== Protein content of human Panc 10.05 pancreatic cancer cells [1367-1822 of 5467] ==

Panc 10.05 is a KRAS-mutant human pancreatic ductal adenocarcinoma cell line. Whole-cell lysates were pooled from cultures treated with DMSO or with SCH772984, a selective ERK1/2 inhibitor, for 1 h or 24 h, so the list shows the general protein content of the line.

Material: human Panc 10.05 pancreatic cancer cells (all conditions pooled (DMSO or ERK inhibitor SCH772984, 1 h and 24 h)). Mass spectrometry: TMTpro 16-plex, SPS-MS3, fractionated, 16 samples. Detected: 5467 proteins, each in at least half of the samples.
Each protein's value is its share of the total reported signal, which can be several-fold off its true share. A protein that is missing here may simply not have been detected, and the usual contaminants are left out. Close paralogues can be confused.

rank	gene	protein id	amount (ppm)
1367	VCPIP1	Q96JH7	120
1368	TRIP11	Q15643	120
1369	MYG1	Q9HB07	120
1370	RPS6KA1	Q15418	120
1371	TXNDC17	Q9BRA2	120
1372	POP1	Q99575	120
1373	NRBP1	Q9UHY1	120
1374	PPP6R2	O75170	120
1375	PPID	Q08752	120
1376	DLG1	Q12959	120
1377	NPM3	O75607	120
1378	ZCCHC8	Q6NZY4	120
1379	HP1BP3	Q5SSJ5	120
1380	PLAU	P00749	120
1381	DBNL	Q9UJU6	120
1382	PHPT1	Q9NRX4	120
1383	ARHGEF10	O15013	120
1384	POLD3	Q15054	120
1385	TECR	Q9NZ01	120
1386	PDP1	Q9P0J1	120
1387	GCLC	P48506	120
1388	HEATR3	Q7Z4Q2	120
1389	BIRC6	Q9NR09	120
1390	SLIRP	Q9GZT3	120
1391	PROSER2	Q86WR7	110
1392	FDFT1	P37268	110
1393	SIN3A	Q96ST3	110
1394	PIK3C2A	O00443	110
1395	GGH	Q92820	110
1396	TSG101	Q99816	110
1397	MRPL15	Q9P015	110
1398	LAMP1	P11279	110
1399	NIPSNAP3A	Q9UFN0	110
1400	GNA11	P29992	110
1401	IDI1	Q13907	110
1402	MBNL1	Q9NR56	110
1403	DDX47	Q9H0S4	110
1404	NUP210	Q8TEM1	110
1405	PMPCA	Q10713	110
1406	CTNNBL1	Q8WYA6	110
1407	PRRC2A	P48634	110
1408	CHMP2B	Q9UQN3	110
1409	EXOC2	Q96KP1	110
1410	PTPRF	P10586	110
1411	TRMT10C	Q7L0Y3	110
1412	ESRP1	Q6NXG1	110
1413	THBS1	P07996	110
1414	COX7C	P15954	110
1415	VPS29	Q9UBQ0	110
1416	MIA3	Q5JRA6	110
1417	THOC2	Q8NI27	110
1418	ATP5MG	O75964	110
1419	HM13	Q8TCT9	110
1420	PPP1R12A	O14974	110
1421	TOMM34	Q15785	110
1422	HK1	P19367	110
1423	OGA	O60502	110
1424	MRTO4	Q9UKD2	110
1425	LAMC1	P11047	110
1426	LNPEP	Q9UIQ6	110
1427	PPP6R3	Q5H9R7	110
1428	BCAS2	O75934	110
1429	CTCF	P49711	110
1430	NUDCD3	Q8IVD9	110
1431	CAPNS1	P04632	110
1432	ETHE1	O95571	110
1433	AGL	P35573	110
1434	KDM3B	Q7LBC6	110
1435	PDCD5	O14737	110
1436	NUFIP2	Q7Z417	110
1437	KPNA1	P52294	110
1438	SRP19	P09132	110
1439	POLR2B	P30876	110
1440	SARNP	P82979	110
1441	WNK1	Q9H4A3	110
1442	GPHN	Q9NQX3	110
1443	PURA	Q00577	110
1444	AP3M1	Q9Y2T2	110
1445	CYP51A1	Q16850	110
1446	UBE2O	Q9C0C9	110
1447	ABLIM1	O14639	110
1448	ATXN10	Q9UBB4	110
1449	FTO	Q9C0B1	110
1450	M6PR	P20645	110
1451	PBDC1	Q9BVG4	110
1452	WDR75	Q8IWA0	110
1453	PCNP	Q8WW12	110
1454	CGAS	Q8N884	110
1455	BOP1	Q14137	110
1456	HDAC2	Q92769	110
1457	SNX5	Q9Y5X3	110
1458	ACTG1	P63261	110
1459	EIF1	P41567	110
1460	TUBB6	Q9BUF5	110
1461	CLPX	O76031	110
1462	RCN2	Q14257	110
1463	AKR7A2	O43488	110
1464	AKAP8	O43823	110
1465	COPS5	Q92905	110
1466	NUDCD1	Q96RS6	110
1467	OSBPL8	Q9BZF1	110
1468	DAGLB	Q8NCG7	110
1469	FKBP1A	P62942	110
1470	CDK12	Q9NYV4	110
1471	GOLGA4	Q13439	110
1472	SEPTIN10	Q9P0V9	110
1473	DYNLL1	P63167	110
1474	UBXN1	Q04323	110
1475	RIC8A	Q9NPQ8	110
1476	JPT2	Q9H910	110
1477	ZNF326	Q5BKZ1	110
1478	PSME4	Q14997	110
1479	BRD4	O60885	110
1480	MRPL58	Q14197	110
1481	MYO18A	Q92614	110
1482	ADD3	Q9UEY8	100
1483	OAT	P04181	100
1484	CLINT1	Q14677	100
1485	CCDC47	Q96A33	100
1486	CYC1	P08574	100
1487	RBM27	Q9P2N5	100
1488	PIK3R4	Q99570	100
1489	UTP15	Q8TED0	100
1490	RPA3	P35244	100
1491	ATP6V1B2	P21281	100
1492	RPL22	P35268	100
1493	NOL7	Q9UMY1	100
1494	DHRS7	Q9Y394	100
1495	UBE4A	Q14139	100
1496	GMDS	O60547	100
1497	EPS15L1	Q9UBC2	100
1498	UMPS	P11172	100
1499	SMARCA4	P51532	100
1500	APP	P05067	100
1501	SHC1	P29353	100
1502	TNPO2	O14787	100
1503	PES1	O00541	100
1504	SARS1	P49591	100
1505	OCIAD2	Q56VL3	100
1506	TIAL1	Q01085	100
1507	RFC3	P40938	100
1508	NUP37	Q8NFH4	100
1509	UBR1	Q8IWV7	100
1510	PFAS	O15067	100
1511	CIAO1	O76071	100
1512	CDH3	P22223	100
1513	COLGALT1	Q8NBJ5	100
1514	NCBP1	Q09161	100
1515	FAF2	Q96CS3	100
1516	ITGAV	P06756	100
1517	SARG	Q9BW04	100
1518	ZW10	O43264	100
1519	LSM2	Q9Y333	100
1520	DDX10	Q13206	100
1521	NF1	P21359	100
1522	POLR1A	O95602	100
1523	ACAD9	Q9H845	100
1524	DUSP3	P51452	100
1525	GTF3C1	Q12789	100
1526	MTCH2	Q9Y6C9	100
1527	PPP2R5E	Q16537	100
1528	STK26	Q9P289	100
1529	LYPLA2	O95372	100
1530	POFUT1	Q9H488	100
1531	NDUFAB1	O14561	100
1532	RPS16	P62249	100
1533	PQBP1	O60828	100
1534	CRKL	P46109	100
1535	G3BP2	Q9UN86	100
1536	AK1	P00568	100
1537	RHPN2	Q8IUC4	100
1538	TIMM13	Q9Y5L4	100
1539	ALDH3A2	P51648	100
1540	DPP9	Q86TI2	100
1541	TMEM209	Q96SK2	100
1542	MAOA	P21397	100
1543	ZNF638	Q14966	100
1544	CA2	P00918	100
1545	CTBP1	Q13363	100
1546	CDK6	Q00534	100
1547	BOLA2	Q9H3K6	100
1548	HPCAL1/HPCA	P37235	100
1549	GNAI2	P04899	100
1550	HDGFL2	Q7Z4V5	100
1551	EFL1	Q7Z2Z2	99
1552	SLC1A5	Q15758	99
1553	ADGRE5	P48960	99
1554	SRM	P19623	99
1555	MRPL37	Q9BZE1	99
1556	FHIP2A	Q5W0V3	99
1557	BAX	Q07812	99
1558	RPAP3	Q9H6T3	99
1559	NDUFAF2	Q8N183	99
1560	TRAF2	Q12933	99
1561	DIDO1	Q9BTC0	99
1562	SUPV3L1	Q8IYB8	99
1563	TMEM97	Q5BJF2	99
1564	VTI1B	Q9UEU0	99
1565	DYNC1LI1	Q9Y6G9	99
1566	EXOSC7	Q15024	99
1567	CPSF3	Q9UKF6	99
1568	CIP2A	Q8TCG1	99
1569	PPIL1	Q9Y3C6	99
1570	LMAN2	Q12907	99
1571	RAB10	P61026	98
1572	BCCIP	Q9P287	98
1573	SNW1	Q13573	98
1574	MMS19	Q96T76	98
1575	CD9	P21926	98
1576	UBE2H	P62256	98
1577	ME2	P23368	98
1578	GPS1	Q13098	98
1579	GTF3C4	Q9UKN8	98
1580	SAP18	O00422	98
1581	MRPS22	P82650	98
1582	PDHA1	P08559	98
1583	ARPC3	O15145	98
1584	PRRC1	Q96M27	98
1585	GAK	O14976	97
1586	NDUFA9	Q16795	97
1587	AKAP9	Q99996	97
1588	MYO1D	O94832	97
1589	MIX23	Q4VC31	97
1590	RAB8A	P61006	97
1591	NAA25	Q14CX7	97
1592	CTPS1	P17812	97
1593	PACS1	Q6VY07	97
1594	AP1M1	Q9BXS5	97
1595	MTOR	P42345	97
1596	IWS1	Q96ST2	97
1597	NELFCD	Q8IXH7	96
1598	GTPBP4	Q9BZE4	96
1599	OSBPL3	Q9H4L5	96
1600	REXO2	Q9Y3B8	96
1601	ERCC6L	Q2NKX8	96
1602	ATP6V1H	Q9UI12	96
1603	ADNP	Q9H2P0	96
1604	COPS8	Q99627	96
1605	UHRF1	Q96T88	96
1606	LRRC57	Q8N9N7	96
1607	DDX20	Q9UHI6	96
1608	POLDIP2	Q9Y2S7	96
1609	PTRH2	Q9Y3E5	96
1610	NT5DC1	Q5TFE4	96
1611	NOSIP	Q9Y314	95
1612	MTHFD1L	Q6UB35	95
1613	PPCS	Q9HAB8	95
1614	GRB2	P62993	95
1615	RBM10	P98175	95
1616	FANCI	Q9NVI1	95
1617	ADISSP	Q9GZN8	95
1618	PDS5B	Q9NTI5	95
1619	COX6B1	P14854	95
1620	UBFD1	O14562	95
1621	SKIC8	Q9GZS3	95
1622	UBE3A	Q05086	94
1623	FAM50A	Q14320	94
1624	CSTF2T	Q9H0L4	94
1625	DBN1	Q16643	94
1626	ACP1	P24666	94
1627	DPYD	Q12882	94
1628	CPSF7	Q8N684	94
1629	TAP2	Q03519	94
1630	COPG2	Q9UBF2	94
1631	SYAP1	Q96A49	93
1632	F11R	Q9Y624	93
1633	IK	Q13123	93
1634	YES1	P07947	93
1635	APLP2	Q06481	93
1636	DNTTIP2	Q5QJE6	93
1637	CTR9	Q6PD62	93
1638	MESD	Q14696	93
1639	TSPO	P30536	93
1640	CSTF3	Q12996	93
1641	POGLUT3	Q7Z4H8	92
1642	TRIP13	Q15645	92
1643	MMUT	P22033	92
1644	DNAJB11	Q9UBS4	92
1645	RUFY1	Q96T51	92
1646	THUMPD1	Q9NXG2	92
1647	YBX3	P16989	92
1648	PPP1R13L	Q8WUF5	92
1649	TM9SF4	Q92544	92
1650	CTSA	P10619	92
1651	EBNA1BP2	Q99848	92
1652	NAPG	Q99747	91
1653	GOLGA2	Q08379	91
1654	HERC5	Q9UII4	91
1655	PSMB5	P28074	91
1656	SFXN3	Q9BWM7	91
1657	ARHGEF1	Q92888	91
1658	CHERP	Q8IWX8	91
1659	RHEB	Q15382	91
1660	CFL2	Q9Y281	91
1661	NEDD1	Q8NHV4	91
1662	AIP	O00170	91
1663	CPPED1	Q9BRF8	91
1664	SLTM	Q9NWH9	90
1665	RACGAP1	Q9H0H5	90
1666	YKT6	O15498	90
1667	TMED2	Q15363	90
1668	PRPF31	Q8WWY3	90
1669	POLR1B	Q9H9Y6	90
1670	TSR1	Q2NL82	90
1671	SEC61A1	P61619	90
1672	SNX27	Q96L92	90
1673	AKR1B1	P15121	90
1674	ACBD3	Q9H3P7	90
1675	RDH11	Q8TC12	90
1676	SMG1	Q96Q15	90
1677	LSM12	Q3MHD2	90
1678	IDH2	P48735	90
1679	HLA-C	P10321	89
1680	HIP1R	O75146	89
1681	SUGP2	Q8IX01	89
1682	VPS51	Q9UID3	89
1683	MRPL11	Q9Y3B7	89
1684	DIP2B	Q9P265	89
1685	RBMS2	Q15434	89
1686	ARHGAP11A	Q6P4F7	89
1687	CPNE1	Q99829	89
1688	SUCLG1	P53597	89
1689	MT-CO2	P00403	89
1690	NUMB	P49757	89
1691	ALDH6A1	Q02252	89
1692	STRBP	Q96SI9	89
1693	SLC25A4	P12235	89
1694	SRSF3	P84103	89
1695	PPP1R10	Q96QC0	88
1696	MAPK1	P28482	88
1697	ATAD3A	Q9NVI7	88
1698	AGFG1	P52594	88
1699	VPS4B	O75351	88
1700	DHX36	Q9H2U1	88
1701	SAFB2	Q14151	88
1702	TRIM5	Q9C035	88
1703	ATXN2	Q99700	88
1704	DHX57	Q6P158	88
1705	ENSA	O43768	88
1706	WDR3	Q9UNX4	88
1707	TXNDC9	O14530	88
1708	TBCB	Q99426	88
1709	PMPCB	O75439	88
1710	NUP188	Q5SRE5	88
1711	PITPNB	P48739	88
1712	IFIH1	Q9BYX4	88
1713	NCAPH	Q15003	88
1714	PAPSS1	O43252	87
1715	TBK1	Q9UHD2	87
1716	TUBGCP3	Q96CW5	87
1717	ZNRD2	O60232	87
1718	SHMT1	P34896	87
1719	BOD1L1	Q8NFC6	87
1720	ADAM9	Q13443	87
1721	SYMPK	Q92797	87
1722	SH2D4A	Q9H788	87
1723	STAT2	P52630	87
1724	POLDIP3	Q9BY77	86
1725	TFB2M	Q9H5Q4	86
1726	PPP1R2/PPP1R2B	P41236	86
1727	CEP55	Q53EZ4	86
1728	SPRYD4	Q8WW59	86
1729	MEAK7	Q6P9B6	86
1730	CAMK2D	Q13557	86
1731	DHX16	O60231	86
1732	CARMIL1	Q5VZK9	86
1733	CSK	P41240	86
1734	ITCH	Q96J02	86
1735	NIPBL	Q6KC79	86
1736	SRPRB	Q9Y5M8	86
1737	CDK11B	P21127	86
1738	NOC2L	Q9Y3T9	86
1739	UBAP2	Q5T6F2	85
1740	DHX38	Q92620	85
1741	DYNC1LI2	O43237	85
1742	WASHC4	Q2M389	85
1743	PIN4	Q9Y237	85
1744	RPS6KA3	P51812	85
1745	BAZ1B	Q9UIG0	85
1746	BTF3	P20290	85
1747	EXOC1	Q9NV70	85
1748	ARFGAP1	Q8N6T3	85
1749	RAB1A	P62820	84
1750	RBM26	Q5T8P6	84
1751	TOMM22	Q9NS69	84
1752	C19orf53	Q9UNZ5	84
1753	RAC2	P15153	84
1754	STUB1	Q9UNE7	84
1755	SMNDC1	O75940	84
1756	PFDN1	O60925	84
1757	BIN1	O00499	84
1758	ARPP19	P56211	84
1759	DNAAF10	Q96MX6	84
1760	AFG2A	Q8NB90	84
1761	WDR5	P61964	84
1762	CDK5RAP3	Q96JB5	84
1763	NBAS	A2RRP1	84
1764	CDC73	Q6P1J9	83
1765	PCYT2	Q99447	83
1766	ILVBL	A1L0T0	83
1767	U2SURP	O15042	83
1768	MOB1B	Q7L9L4	83
1769	PELP1	Q8IZL8	83
1770	TRRAP	Q9Y4A5	83
1771	DCTN4	Q9UJW0	83
1772	RBM15	Q96T37	83
1773	NIP7	Q9Y221	83
1774	SLC35E1	Q96K37	82
1775	CPT2	P23786	82
1776	CUL2	Q13617	82
1777	QSOX2	Q6ZRP7	82
1778	PARVA	Q9NVD7	82
1779	SMARCC1	Q92922	82
1780	PRKAA1	Q13131	82
1781	MRPS9	P82933	82
1782	ASL	P04424	81
1783	NUBP2	Q9Y5Y2	81
1784	GRWD1	Q9BQ67	81
1785	INTS3	Q68E01	81
1786	PCYOX1	Q9UHG3	81
1787	MAP1S	Q66K74	81
1788	SNX9	Q9Y5X1	81
1789	SOD2	P04179	81
1790	POLR1G	O15446	81
1791	DYSF	O75923	81
1792	CHD1	O14646	81
1793	ARL8B	Q9NVJ2	81
1794	NUP35	Q8NFH5	81
1795	PHLDA1	Q8WV24	81
1796	SRSF4	Q08170	81
1797	COPS2	P61201	81
1798	TMEM245	Q9H330	81
1799	HACD3	Q9P035	81
1800	KIFC1	Q9BW19	81
1801	AAK1	Q2M2I8	80
1802	NAGK	Q9UJ70	80
1803	RPE	Q96AT9	80
1804	DDX50	Q9BQ39	80
1805	UBL4A	P11441	80
1806	LMAN1	P49257	80
1807	RABGGTA	Q92696	80
1808	SEC24A	O95486	80
1809	PKN1	Q16512	80
1810	ABI1	Q8IZP0	80
1811	PDCD10	Q9BUL8	80
1812	MAN2A1	Q16706	80
1813	OXSR1	O95747	80
1814	GSPT2	Q8IYD1	80
1815	TRA2B	P62995	80
1816	SPINT1	O43278	80
1817	ALDH16A1	Q8IZ83	80
1818	LRATD2	Q96KN1	80
1819	CHMP1B	Q7LBR1	80
1820	DCTPP1	Q9H773	80
1821	IQGAP3	Q86VI3	80
1822	LRSAM1	Q6UWE0	80